## DNA topoisomerase I (P79994), Gallus gallus

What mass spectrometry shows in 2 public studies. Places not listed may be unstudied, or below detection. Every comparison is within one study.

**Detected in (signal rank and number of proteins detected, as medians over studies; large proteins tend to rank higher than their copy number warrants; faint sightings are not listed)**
- embryonic fibroblasts [#480 of 2300 (1 study)]
- chondrogenic micromass culture [#3800 of 5900 (1 study)]

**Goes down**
- day 15 vs day 1 of chondrogenic culture, in chondrogenic micromass cultures from chicken embryonic limb bud chondroprogenitor cells: quantified only in Day 1 (n=3)
- day 6 vs day 1 of chondrogenic culture, in chondrogenic micromass cultures from chicken embryonic limb bud chondroprogenitor cells: quantified only in Day 1 (n=3)